# CG8368 (CG8368, isoform A), Drosophila melanogaster

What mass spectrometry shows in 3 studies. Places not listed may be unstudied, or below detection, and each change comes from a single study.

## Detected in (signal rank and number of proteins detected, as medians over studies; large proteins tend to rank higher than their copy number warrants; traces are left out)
• S2R+ cells | rank 2800 of 4200 (1 study)

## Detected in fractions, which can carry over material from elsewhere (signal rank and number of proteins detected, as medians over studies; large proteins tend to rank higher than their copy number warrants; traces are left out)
• embryo, nuclear matrix | rank 290 of 1300 (1 study)
• embryo, nucleus | rank 930 of 3600 (1 study)

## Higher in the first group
• Fl(2)d knockdown vs lacZ control knockdown, in Drosophila S2R+ cells: 2.1x (n=4)
• Virilizer knockdown vs lacZ control knockdown, in Drosophila S2R+ cells: 1.5x (n=4)